**CAALFM_CR10140WA NADH-ubiquinone oxidoreductase 78 kDa subunit, mitochondrial in Candida albicans**

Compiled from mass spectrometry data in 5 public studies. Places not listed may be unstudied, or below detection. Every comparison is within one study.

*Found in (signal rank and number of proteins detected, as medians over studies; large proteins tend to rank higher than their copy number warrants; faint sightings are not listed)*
• cultured cells  no. 440 of 3600 (3 studies, 250 to 530)
• bone marrow-derived macrophages (Mus musculus with Candida albicans)  no. 910 of 9300 (1 study)

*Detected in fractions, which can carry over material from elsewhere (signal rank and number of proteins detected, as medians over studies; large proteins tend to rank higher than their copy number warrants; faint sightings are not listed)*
• cultured cells, mitochondria  no. 26 of 2000 (1 study)